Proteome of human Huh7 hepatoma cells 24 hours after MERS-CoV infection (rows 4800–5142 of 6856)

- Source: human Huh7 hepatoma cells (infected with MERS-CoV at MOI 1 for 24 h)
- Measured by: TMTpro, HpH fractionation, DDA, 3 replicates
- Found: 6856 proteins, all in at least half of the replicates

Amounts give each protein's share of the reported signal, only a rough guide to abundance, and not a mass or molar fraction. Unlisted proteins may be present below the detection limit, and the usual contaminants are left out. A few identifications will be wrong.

PPIG [Q13427]: 18 ppm; RC3H1 [Q5TC82]: 18 ppm; SNRPE [P62304]: 18 ppm; DYRK2 [Q92630]: 18 ppm; DUS1L [Q6P1R4]: 18 ppm; KDM1B [Q8NB78]: 18 ppm; FBXO7 [Q9Y3I1]: 18 ppm; SPG21 [Q9NZD8]: 18 ppm; CALCOCO2 [Q13137]: 18 ppm; CDX2 [Q99626]: 18 ppm; TMEM63B [Q5T3F8]: 18 ppm; FRA10AC1 [Q70Z53]: 18 ppm; UBXN8 [O00124]: 18 ppm; RXRA [P19793]: 18 ppm; BABAM1 [Q9NWV8]: 18 ppm; SNIP1 [Q8TAD8]: 18 ppm; ZBTB14 [O43829]: 18 ppm; RTN2 [O75298]: 18 ppm.
SPIN1 [Q9Y657]: 18 ppm; MIB1 [Q86YT6]: 18 ppm; MED8 [Q96G25]: 18 ppm; NSMCE2 [Q96MF7]: 18 ppm; ARPP19 [P56211]: 18 ppm; USP32 [Q8NFA0]: 18 ppm; HAUS1 [Q96CS2]: 18 ppm; NHSL1 [Q5SYE7]: 18 ppm; IGSF3 [O75054]: 18 ppm; ZFYVE19 [Q96K21]: 18 ppm; NXN [Q6DKJ4]: 18 ppm; TPST2 [O60704]: 17 ppm; TNIP1 [Q15025]: 17 ppm; ECD [O95905]: 17 ppm; AFAP1 [Q8N556]: 17 ppm; AGTRAP [Q6RW13]: 17 ppm; NDUFAF5 [Q5TEU4]: 17 ppm; CHMP6 [Q96FZ7]: 17 ppm.
CRLF3 [Q8IUI8]: 17 ppm; PLEKHG3 [A1L390]: 17 ppm; PLEKHJ1 [Q9NW61]: 17 ppm; TDRD3 [Q9H7E2]: 17 ppm; MASP1 [P48740]: 17 ppm; SESTD1 [Q86VW0]: 17 ppm; OGFOD3 [Q6PK18]: 17 ppm; COMMD4 [Q9H0A8]: 17 ppm; CPNE2 [Q96FN4]: 17 ppm; RBMX2 [Q9Y388]: 17 ppm; STEEP1 [Q9H5V9]: 17 ppm; SELENOS [Q9BQE4]: 17 ppm; GTPBP2 [Q9BX10]: 17 ppm; PINX1 [Q96BK5]: 17 ppm; MAGI1 [Q96QZ7]: 17 ppm; QTRT2 [Q9H974]: 17 ppm; GALNT11 [Q8NCW6]: 17 ppm; TLK2 [Q86UE8]: 17 ppm.
SMPDL3A [Q92484]: 17 ppm; BMP2K [Q9NSY1]: 17 ppm; WWP1 [Q9H0M0]: 17 ppm; DVL2 [O14641]: 17 ppm; GDA [Q9Y2T3]: 17 ppm; CHEK1 [O14757]: 17 ppm; EML2 [O95834]: 17 ppm; GGA3 [Q9NZ52]: 17 ppm; WDR59 [Q6PJI9]: 17 ppm; FOLH1 [Q04609]: 17 ppm; BCL7A [Q4VC05]: 17 ppm; TRAPPC2L [Q9UL33]: 17 ppm; MICALL2 [Q8IY33]: 17 ppm; TUBB3 [Q13509]: 17 ppm; CROT [Q9UKG9]: 17 ppm; CAV1 [Q03135]: 17 ppm; ALG13 [Q9NP73]: 17 ppm; ST7 [Q9NRC1]: 17 ppm.
RHBDD2 [Q6NTF9]: 17 ppm; CD7 [P09564]: 17 ppm; PTDSS2 [Q9BVG9]: 17 ppm; IMMP1L [Q96LU5]: 17 ppm; PKD2 [Q13563]: 17 ppm; PPP1R21 [Q6ZMI0]: 17 ppm; OXCT1 [P55809]: 17 ppm; SLC25A25 [Q6KCM7]: 17 ppm; PSME3IP1 [Q9GZU8]: 17 ppm; TBC1D20 [Q96BZ9]: 17 ppm; PPP2R5C [Q13362]: 17 ppm; XPO6 [Q96QU8]: 17 ppm; CNPY4 [Q8N129]: 17 ppm; ZHX1 [Q9UKY1]: 17 ppm; RANBP10 [Q6VN20]: 17 ppm; RBM4 [Q9BWF3]: 17 ppm; DHPS [P49366]: 17 ppm; MBLAC2 [Q68D91]: 17 ppm.
ZCCHC4 [Q9H5U6]: 17 ppm; CERS4 [Q9HA82]: 17 ppm; MALSU1 [Q96EH3]: 17 ppm; TCIRG1 [Q13488]: 17 ppm; ZDHHC20 [Q5W0Z9]: 17 ppm; WWP2 [O00308]: 17 ppm; NANP [Q8TBE9]: 17 ppm; DGCR8 [Q8WYQ5]: 17 ppm; RAD51 [Q06609]: 17 ppm; GABPA [Q06546]: 17 ppm; MTFR1 [Q15390]: 17 ppm; CBFB [Q13951]: 17 ppm; GEMIN6 [Q8WXD5]: 17 ppm; NRF1 [Q16656]: 17 ppm; GNG5 [P63218]: 17 ppm; NUBP1 [P53384]: 17 ppm; PNPLA2 [Q96AD5]: 17 ppm; GTSF1 [Q8WW33]: 17 ppm.
PDZD11 [Q5EBL8]: 17 ppm; PDK1 [Q15118]: 17 ppm; TBCC [Q15814]: 17 ppm; IRS1 [P35568]: 17 ppm; TMEM160 [Q9NX00]: 17 ppm; CDC20 [Q12834]: 17 ppm; SOS1 [Q07889]: 17 ppm; SDSL [Q96GA7]: 17 ppm; DOCK1 [Q14185]: 17 ppm; ATP5MF [P56134]: 17 ppm; MGAT4B [Q9UQ53]: 16 ppm; DUSP11 [O75319]: 16 ppm; MRTFB [Q9ULH7]: 16 ppm; LCORL [Q8N3X6]: 16 ppm; HABP4 [Q5JVS0]: 16 ppm; CLRN3 [Q8NCR9]: 16 ppm; ARID1B [Q8NFD5]: 16 ppm; GRK6 [P43250]: 16 ppm.
KATNA1 [O75449]: 16 ppm; CREB1 [P16220]: 16 ppm; MAX [P61244]: 16 ppm; ASRGL1 [Q7L266]: 16 ppm; PNISR [Q8TF01]: 16 ppm; TUBGCP6 [Q96RT7]: 16 ppm; CIZ1 [Q9ULV3]: 16 ppm; LGMN [Q99538]: 16 ppm; BHMT2 [Q9H2M3]: 16 ppm; RSRC2 [Q7L4I2]: 16 ppm; IRF2BPL [Q9H1B7]: 16 ppm; SLC22A9 [Q8IVM8]: 16 ppm; DCAF8 [Q5TAQ9]: 16 ppm; GNPNAT1 [Q96EK6]: 16 ppm; ACTC1 [P68032]: 16 ppm; PSMG1 [O95456]: 16 ppm; P3H2 [Q8IVL5]: 16 ppm; SPPL2A [Q8TCT8]: 16 ppm.
STAT6 [P42226]: 16 ppm; ZBTB7B [O15156]: 16 ppm; KAT8 [Q9H7Z6]: 16 ppm; COCH [O43405]: 16 ppm; PSEN1 [P49768]: 16 ppm; ESPL1 [Q14674]: 16 ppm; DHRS13 [Q6UX07]: 16 ppm; ACOT11 [Q8WXI4]: 16 ppm; PYCR3 [Q53H96]: 16 ppm; B3GLCT [Q6Y288]: 16 ppm; RNF13 [O43567]: 16 ppm; MELTF [P08582]: 16 ppm; PUSL1 [Q8N0Z8]: 16 ppm; DMXL2 [Q8TDJ6]: 16 ppm; GIT1 [Q9Y2X7]: 16 ppm; PRUNE1 [Q86TP1]: 16 ppm; CUSTOS [Q96C57]: 16 ppm; ATP9A [O75110]: 16 ppm.
UBXN6 [Q9BZV1]: 16 ppm; LONP2 [Q86WA8]: 16 ppm; ITM2B [Q9Y287]: 16 ppm; COMMD10 [Q9Y6G5]: 16 ppm; CDK8 [P49336]: 16 ppm; AKAP17A [Q02040]: 16 ppm; PDF [Q9HBH1]: 16 ppm; GLYCTK [Q8IVS8]: 16 ppm; RAB31 [Q13636]: 16 ppm; PHF23 [Q9BUL5]: 16 ppm; ZNF579 [Q8NAF0]: 16 ppm; SEPTIN5 [Q99719]: 16 ppm; YJU2 [Q9BW85]: 16 ppm; IFT25 [Q9Y547]: 16 ppm; GORASP1 [Q9BQQ3]: 16 ppm; AKAP7 [Q9P0M2]: 16 ppm; NUDT3 [O95989]: 16 ppm; ATP6AP2 [O75787]: 16 ppm.
ZFAND6 [Q6FIF0]: 16 ppm; TADA2B [Q86TJ2]: 16 ppm; GUK1 [Q16774]: 16 ppm; SIPA1 [Q96FS4]: 16 ppm; DAPK1 [P53355]: 16 ppm; NR1H4 [Q96RI1]: 16 ppm; PIK3C3 [Q8NEB9]: 16 ppm; ZFAND2B [Q8WV99]: 16 ppm; ICMT [O60725]: 16 ppm; POLR2K [P53803]: 16 ppm; SLC25A6 [P12236]: 16 ppm; TTC19 [Q6DKK2]: 16 ppm; CTDNEP1 [O95476]: 16 ppm; MMAA [Q8IVH4]: 16 ppm; RETREG2 [Q8NC44]: 16 ppm; TMEM259 [Q4ZIN3]: 16 ppm; NFYA [P23511]: 16 ppm; ASPM [Q8IZT6]: 16 ppm.
JAG1 [P78504]: 16 ppm; RAB11B [Q15907]: 16 ppm; UBE2C [O00762]: 16 ppm; KATNB1 [Q9BVA0]: 16 ppm; FPGS [Q05932]: 16 ppm; SLC35A1 [P78382]: 15 ppm; ATRIP [Q8WXE1]: 15 ppm; MANBA [O00462]: 15 ppm; RASA1 [P20936]: 15 ppm; KLHDC4 [Q8TBB5]: 15 ppm; BUD23 [O43709]: 15 ppm; CRCP [O75575]: 15 ppm; PPP4R3B [Q5MIZ7]: 15 ppm; RDH10 [Q8IZV5]: 15 ppm; ORC6 [Q9Y5N6]: 15 ppm; SCGN [O76038]: 15 ppm; HLA-A [P04439]: 15 ppm; NCOA6 [Q14686]: 15 ppm.
AGA [P20933]: 15 ppm; TSC22D4 [Q9Y3Q8]: 15 ppm; HECTD3 [Q5T447]: 15 ppm; PHF12 [Q96QT6]: 15 ppm; OSBPL2 [Q9H1P3]: 15 ppm; PEX10 [O60683]: 15 ppm; NUDCD2 [Q8WVJ2]: 15 ppm; GOLPH3L [Q9H4A5]: 15 ppm; ATF1 [P18846]: 15 ppm; UBP1 [Q9NZI7]: 15 ppm; FAIM [Q9NVQ4]: 15 ppm; H2BC21 [Q16778]: 15 ppm; BCKDHB [P21953]: 15 ppm; CTTNBP2NL [Q9P2B4]: 15 ppm; RRM2B [Q7LG56]: 15 ppm; RBSN [Q9H1K0]: 15 ppm; CENPN [Q96H22]: 15 ppm; MELK [Q14680]: 15 ppm.
MAZ [P56270]: 15 ppm; DTNA [Q9Y4J8]: 15 ppm; ORMDL1 [Q9P0S3]: 15 ppm; P3H4 [Q92791]: 15 ppm; SIRT6 [Q8N6T7]: 15 ppm; CHCHD2 [Q9Y6H1]: 15 ppm; CST3 [P01034]: 15 ppm; FN3K [Q9H479]: 15 ppm; SERINC1 [Q9NRX5]: 15 ppm; LIN54 [Q6MZP7]: 15 ppm; OCLN [Q16625]: 15 ppm; MAT1A [Q00266]: 15 ppm; SORT1 [Q99523]: 15 ppm; NEDD1 [Q8NHV4]: 15 ppm; TJAP1 [Q5JTD0]: 15 ppm; CCNK [O75909]: 15 ppm; BAP1 [Q92560]: 15 ppm; CLK1 [P49759]: 15 ppm.
TRMT13 [Q9NUP7]: 15 ppm; FBXL12 [Q9NXK8]: 15 ppm; NDRG2 [Q9UN36]: 15 ppm; TIA1 [P31483]: 15 ppm; FAM13A [O94988]: 15 ppm; TRMT112 [Q9UI30]: 15 ppm; CHMP3 [Q9Y3E7]: 15 ppm; RAB3B [P20337]: 15 ppm; FAM177A1 [Q8N128]: 15 ppm; HECTD4 [Q9Y4D8]: 15 ppm; TUBA1A [Q71U36]: 15 ppm; CENPT [Q96BT3]: 15 ppm; CFAP20 [Q9Y6A4]: 15 ppm; VRK3 [Q8IV63]: 15 ppm; HPS6 [Q86YV9]: 15 ppm; TMEM17 [Q86X19]: 15 ppm; XPR1 [Q9UBH6]: 15 ppm; TUSC2 [O75896]: 15 ppm.
ARSA [P15289]: 15 ppm; PIP4K2A [P48426]: 15 ppm; AMBRA1 [Q9C0C7]: 15 ppm; ANAPC4 [Q9UJX5]: 15 ppm; PFKFB2 [O60825]: 15 ppm; RP9 [Q8TA86]: 15 ppm; MGAT5 [Q09328]: 15 ppm; FCF1 [Q9Y324]: 15 ppm; WDR44 [Q5JSH3]: 15 ppm; ESRRA [P11474]: 14 ppm; BCL7B [Q9BQE9]: 14 ppm; HELB [Q8NG08]: 14 ppm; BBX [Q8WY36]: 14 ppm; SMARCAL1 [Q9NZC9]: 14 ppm; GATD1 [Q8NB37]: 14 ppm; KHDC4 [Q7Z7F0]: 14 ppm; PCOLCE2 [Q9UKZ9]: 14 ppm; HERPUD2 [Q9BSE4]: 14 ppm.
KCTD3 [Q9Y597]: 14 ppm; TUBB2B [Q9BVA1]: 14 ppm; CPSF4 [O95639]: 14 ppm; CASP3 [P42574]: 14 ppm; PTER [Q96BW5]: 14 ppm; C1orf174 [Q8IYL3]: 14 ppm; BRD9 [Q9H8M2]: 14 ppm; STK38L [Q9Y2H1]: 14 ppm; TAF2 [Q6P1X5]: 14 ppm; OTULINL [Q9NUU6]: 14 ppm; GREB1 [Q4ZG55]: 14 ppm; PITHD1 [Q9GZP4]: 14 ppm; EYA3 [Q99504]: 14 ppm; MRPL35 [Q9NZE8]: 14 ppm; GGPS1 [O95749]: 14 ppm; BLOC1S4 [Q9NUP1]: 14 ppm; LIN7A [O14910]: 14 ppm; GDAP1 [Q8TB36]: 14 ppm.
D2HGDH [Q8N465]: 14 ppm; SOWAHC [Q53LP3]: 14 ppm; TMEM59 [Q9BXS4]: 14 ppm; FBXL18 [Q96ME1]: 14 ppm; EIF1AD [Q8N9N8]: 14 ppm; HMG20B [Q9P0W2]: 14 ppm; DAXX [Q9UER7]: 14 ppm; KYAT1 [Q16773]: 14 ppm; SF3B5 [Q9BWJ5]: 14 ppm; ATXN1L [P0C7T5]: 14 ppm; MAN2B2 [Q9Y2E5]: 14 ppm; KANK2 [Q63ZY3]: 14 ppm; LCP1 [P13796]: 14 ppm; SHOC2 [Q9UQ13]: 14 ppm; CCDC117 [Q8IWD4]: 14 ppm; METTL13 [Q8N6R0]: 14 ppm; YTHDF1 [Q9BYJ9]: 14 ppm; UGT8 [Q16880]: 14 ppm.
RANBP6 [O60518]: 14 ppm; ZNF316 [A6NFI3]: 14 ppm; MUC13 [Q9H3R2]: 14 ppm; DCAF10 [Q5QP82]: 14 ppm; POMT1 [Q9Y6A1]: 14 ppm; SPCS1 [Q9Y6A9]: 14 ppm; UVRAG [Q9P2Y5]: 14 ppm; CLASRP [Q8N2M8]: 14 ppm; TUBGCP5 [Q96RT8]: 14 ppm; TTC38 [Q5R3I4]: 14 ppm; CREBBP [Q92793]: 14 ppm; USH1C [Q9Y6N9]: 14 ppm; EPN2 [O95208]: 14 ppm; ACTBL2 [Q562R1]: 14 ppm; LUC7L [Q9NQ29]: 14 ppm; SAYSD1 [Q9NPB0]: 14 ppm; C2orf49 [Q9BVC5]: 14 ppm; VKORC1 [Q9BQB6]: 14 ppm.
PHF8 [Q9UPP1]: 14 ppm.